== Rimoc1 RAB7A-interacting MON1-CCZ1 complex subunit 1 in Mus musculus ==

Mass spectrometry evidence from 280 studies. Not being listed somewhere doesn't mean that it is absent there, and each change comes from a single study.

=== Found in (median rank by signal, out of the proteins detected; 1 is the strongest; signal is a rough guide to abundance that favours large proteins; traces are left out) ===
- CGR8 cells  #1400 of 6000 (1 study)
- lens fiber cells  #910 of 2300 (1 study)
- nucleus accumbens  #1700 of 5400 (1 study)
- glomeruli  #2400 of 9700 (1 study)
- neural retina  #2000 of 6200 (2 studies, 1200 to 2700)
- cerebrospinal fluid  #1400 of 2800 (1 study)
- aorta  #1800 of 4600 (2 studies, 1300 to 2300)
- C2C12 cells  #2200 of 6100 (2 studies, 1600 to 2700)
- prefrontal cortex  #2300 of 6300 (2 studies, 1900 to 2700)
- kidney glomerulus  #2700 of 8800 (1 study)
- dentate gyrus granule cell layer  #1800 of 3700 (1 study)
- brown adipose tissue  #2000 of 4700 (8 studies, middle half 1600 to 2400)
- retina  #2200 of 5400 (6 studies, 1200 to 2900)
- pancreas  #2600 of 7400 (2 studies, 1900 to 3400)
- corpus callosum  #2200 of 5100 (2 studies, 2100 to 2300)
- embryonic cerebral cortex  #2400 of 6200 (2 studies, 1500 to 3400)
- cerebellum  #2400 of 6000 (7 studies, 1600 to 4200)
- hypothalamus  #2400 of 6000 (7 studies, 640 to 3800)
- podocytes  #2400 of 5500 (2 studies, 2300 to 2400)
- testis  #2900 of 8400 (3 studies, 2500 to 4900)
- glomerulus  #2400 of 5300 (2 studies, 1900 to 2800)
- cerebral cortex  #2700 of 6600 (9 studies, middle half 2600 to 3700)
- epididymal white adipose tissue  #2600 of 6200 (3 studies, 1600 to 2800)
- subcutaneous white adipose tissue  #2800 of 6900 (2 studies, 2600 to 3000)
- pancreatic epithelial cells  #2500 of 5400 (1 study)
- right ventricle  #2400 of 4900 (2 studies, 2200 to 2600)
- cortex  #2500 of 5400 (2 studies, 2200 to 2900)
- lung  #2700 of 6300 (11 studies, middle half 2200 to 3200)
- neural stem cells  #2800 of 6500 (2 studies, 2100 to 3500)
- left ventricle  #2400 of 4800 (2 studies, 1800 to 3000)
- B16 cells  #2600 of 5600 (1 study)
- pluripotent stem cells  #3000 of 7000 (1 study)
- cortical neurons  #2800 of 6000 (5 studies, 2100 to 4000)
- subcutaneous adipose tissue  #2800 of 6200 (2 studies, 2000 to 3700)
- lung fibroblasts  #3100 of 7100 (1 study)
- gastric epithelial cells  #2400 of 4400 (1 study)
- liver endothelial cells  #2300 of 4100 (1 study)
- brain  #2800 of 5800 (29 studies, middle half 2300 to 3300)
- visceral adipose tissue  #2900 of 6300 (2 studies, 2400 to 3400)
- lens  #2100 of 3200 (1 study)
- gonadal white adipocytes  #3300 of 7600 (1 study)
- stomach  #3400 of 8000 (2 studies, 3300 to 3500)
- peritoneal exudate cells  #2700 of 4700 (1 study)
- small cell lung cancer cells  #2900 of 5700 (1 study)
- thoracic aorta  #3500 of 7900 (1 study)
- hippocampus  #2800 of 5000 (23 studies, middle half 2300 to 3400)
- hippocampal neurons  #3400 of 7300 (2 studies, 2700 to 4100)
- olfactory bulb  #2800 of 5200 (2 studies, 2100 to 3600)
- intestinal crypts  #2500 of 4100 (1 study)
- left atrium  #2900 of 5500 (1 study)
- embryonic fibroblasts  #3300 of 6700 (13 studies, middle half 2700 to 4300)
- right atrium  #2900 of 5500 (1 study)
- NCU10K cells  #2400 of 3600 (1 study)
- peritoneal mast cells  #2700 of 4700 (1 study)
- immortalized bone marrow-derived macrophages  #2900 of 5100 (1 study)
- striatum  #3100 of 5800 (6 studies, 2400 to 3600)
- cortical astrocytes  #3300 of 6500 (1 study)
- nucleus pulposus  #2600 of 4300 (1 study)
- skeletal muscle  #3500 of 7500 (2 studies, 3200 to 3800)
- calvarial osteoblasts  #2800 of 4800 (1 study)
- sciatic nerve  #2900 of 5000 (2 studies, 2000 to 3800)
- cortico-hippocampal neurons  #2500 of 3800 (1 study)
- intestine  #3600 of 7800 (2 studies, 3000 to 4200)
- kidney  #3400 of 6600 (12 studies, middle half 3000 to 3500)
- diaphragm  #3200 of 6100 (1 study)
- retinal progenitor cells  #2900 of 4700 (1 study)
- pancreatic cancer cells  #3500 of 7100 (1 study)
- blastocyst  #3000 of 5200 (2 studies, 2200 to 3800)
- primary neurons  #4000 of 9200 (1 study)
- microglia  #3400 of 6500 (6 studies, 2600 to 4600)
- pancreatic islets  #3800 of 8400 (3 studies, 3000 to 4000)
- quadriceps muscle  #2700 of 4200 (2 studies, 2000 to 3500)
- BV-2 cells  #3800 of 8100 (1 study)
- heart left ventricle  #2800 of 4200 (1 study)
- lung tumor  #3200 of 5500 (1 study)
- spinal cord  #3200 of 5400 (2 studies, 2400 to 3900)
- astrocytes  #3600 of 6800 (2 studies, 3500 to 3700)
- gastruloids  #3100 of 5000 (1 study)
- cultured hippocampal neurons  #2900 of 4400 (1 study)
- bone marrow-derived macrophages  #3500 of 6400 (2 studies, 3300 to 3800)
- gonadal adipose tissue  #3600 of 6400 (1 study)
- cancer-associated fibroblasts  #3300 of 5500 (1 study)
- B cells  #3700 of 6800 (2 studies, 3600 to 3800)
- embryonic stem cells  #3300 of 5500 (12 studies, middle half 2900 to 3900)
- liver  #3500 of 5900 (29 studies, middle half 2900 to 3900)
- neocortex  #3300 of 5100 (1 study)
- thalamus  #4300 of 8800 (1 study)
- ovary  #3800 of 6900 (2 studies, 3400 to 4100)
- LM3 cells  #3500 of 5800 (1 study)
- liver sinusoidal endothelial cells  #3700 of 6500 (1 study)
- spinal cord stem cell cultures  #4100 of 7700 (1 study)
- skin fibroblasts  #3400 of 5400 (1 study)
- heart  #3500 of 5400 (4 studies, 2400 to 4300)
- kidney tubules  #3900 of 6600 (1 study)
- soleus muscle  #3300 of 4800 (1 study)
- spleen  #4400 of 8300 (3 studies, 4400 to 4900)
- colon  #4800 of 9400 (2 studies, 4700 to 4800)
- spermatocytes  #4100 of 7000 (1 study)
- brain endothelial cells  #4000 of 6400 (2 studies, 3800 to 4100)
- NSC-34 cells  #4000 of 6300 (1 study)
- embryo head  #4400 of 7400 (1 study)
- NIH-3T3 cells  #4200 of 6800 (1 study)
- splenic red pulp macrophages  #4100 of 6400 (1 study)
- hepatoma cells  #4800 of 8600 (1 study)
- spermatogonia  #4500 of 7300 (1 study)
- cardiac outflow tract  #4200 of 6200 (1 study)
- Hepa 1-6 cells  #4900 of 7800 (1 study)
- round spermatids  #4700 of 7000 (1 study)
- forebrain  #5000 of 7600 (1 study)
- IMG microglial cells  #5000 of 7700 (2 studies, 4500 to 5600)
- spinal cord macrophages  #5300 of 8400 (1 study)
- cultured microglia  #4900 of 7000 (1 study)
- colon epithelial cells  #5300 of 7700 (1 study)
- blood progenitor cells  #5600 of 8300 (1 study)

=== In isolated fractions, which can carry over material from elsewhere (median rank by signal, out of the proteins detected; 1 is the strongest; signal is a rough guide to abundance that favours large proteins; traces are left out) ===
- gonadal white adipocytes, culture medium  #1500 of 6900 (1 study)
- cerebral cortex, cytosol  #1800 of 8200 (1 study)
- hippocampus, cytosol  #1800 of 7800 (1 study)
- brain microvessels, microvascular fragments  #2700 of 9100 (1 study)

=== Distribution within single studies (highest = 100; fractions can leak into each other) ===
- BV-2 cells 100, microglia 91, cultured microglia 36
- fractions of neural stem cells: cytosol 100, whole 57, nucleus 14

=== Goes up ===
- tibial bone marrow of adult male C57BL/6JCrl mice | adenine-induced chronic kidney disease vs control diet, both vehicle-treated | 1.7-fold (n=5)
- mouse EPP2 pancreatic cancer cells with doxycycline-induced Cas9 | Elp3 knockout vs control, both with 50 nM rapamycin | 1.7-fold (n=5)
- mouse EPP2 pancreatic cancer cells with doxycycline-induced Cas9 | 50 nM rapamycin (40 h) vs DMSO in Ctu1 knockout cells | 1.6-fold (n=5)
- mouse EPP2 pancreatic cancer cells with doxycycline-induced Cas9 | 50 nM rapamycin (40 h) vs DMSO in Elp3 knockout cells | 2.1-fold (n=5)
- hearts of mice | Rbm20-R636Q homozygous (DCM) vs wild type, both given PBS | 1.6-fold (n=4)
- inguinal white adipose tissue of adult male C57BL/6J mice | high-fat diet-induced obesity vs chow-fed control | 1.7-fold (n=5)
- mouse kidney medullary (KM) cells | ethanol vs untreated, in wild-type cells | quantified only in WT EtOH (n=3)
- mouse macrophages in culture | Neisseria OMVs (50 µg/mL, 24 h) vs PBS | 2.5-fold (n=3)
- MutuDC dendritic cell line from mouse | CpG vs mock | 1.7-fold (n=3)
- mouse NIH-3T3 fibroblasts | valinomycin vs vehicle | quantified only in Valinomycin (n=3)
- sorted male germ cells from mouse testis | zygotene vs leptotene spermatocytes | 1.8-fold (n=3)
- spleen of C57BL/6J mice | 4 weeks vs 1 week of age | 2-fold (n=10)
- testes of adult mice | Mov10l1 conditional knockout vs littermate control | 2.7-fold (n=5)

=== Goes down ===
- aortic arch of 10-week-old mice (formalin-fixed, paraffin-embedded) | LmnaG609G/G609G progeria (Mmp13+/+) vs wild type | 1.7-fold (n=5)
- membrane fraction of bone marrow cells from INR leukemic mice cultured ex vivo | methyl beta-cyclodextrin (24 h) vs vehicle | 1.6-fold (n=3)
- CD8+ T cells from wild-type mice | CD3/CD28 stimulation for 48 h vs not stimulated, Foxk1 knockout | 1.8-fold (n=4)
- EpCAM+ colonic epithelial cells sorted from distal colon of C57BL/6 mice | wild-type C. rodentium-attached cells (6 dpi) vs uninfected | 3.6-fold (n=3)
- EpCAM+ colonic epithelial cells sorted from distal colon of C57BL/6 mice | CRM12 C. rodentium-attached cells (6 dpi) vs uninfected | 3.9-fold (n=3)
- mouse embryonic fibroblasts and early iPSC colonies during reprogramming with Yamanaka factors | CYLD-deficient vs wild-type, day 3 of reprogramming | 2.2-fold (n=3)
- mouse embryonic fibroblasts and early iPSC colonies during reprogramming with Yamanaka factors | CYLD-deficient vs wild-type, day 4 of reprogramming | 3.3-fold (n=3)
- immortalized mouse embryonic fibroblasts | Lonp1 siRNA knockdown (48 h) vs non-targeting siRNA | quantified only in control (n=3)
- epididymal visceral white adipose tissue of mice | 4 weeks high-fat diet then 4 weeks chow vs 8 weeks regular chow | 3.2-fold (n=5)
- intestinal epithelial cells isolated from the colon of mice | wild-type Citrobacter rodentium infection vs uninfected | 1.8-fold (n=2)
- tumor interstitial fluid from lungs of adult mice | R3327-5'A cell injection (lung metastases) vs PBS injection | 3.7-fold (n=5)
- primary hepatocytes isolated from liver of adult male C57BL/6NTac mice and 2D-cultured vs liver of adult male C57BL/6NTac mice | 24 h 2D culture of primary hepatocytes vs whole liver | quantified only in Liver (n=8)

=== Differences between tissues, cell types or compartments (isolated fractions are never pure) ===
- Mus musculus | isolated brain endothelial cells vs full brain tissue | 3.2-fold lower (n=4)
- Mus musculus | cerebellum vs frontal cortex | 1.5-fold higher (n=8)
- Mus musculus nuclear extract | kidney vs liver, ZT4 | 3.6-fold higher (n=3)
- Mus musculus nuclear extract | kidney vs liver, ZT7 | 1.8-fold higher (n=3)
- Mus musculus | liver vs brain | 1.5-fold lower (n=2)
- mouse neural stem cells | nucleus vs whole cell input | 3.9-fold lower (n=4)
- mouse neural stem cells | nucleus vs cytosol | 7.3-fold lower (n=4)
- Mus musculus | pDC vs cDC2 | 1.7-fold higher (n=4)
- Mus musculus | podocytes vs endothelial cells | 2.1-fold higher (n=5)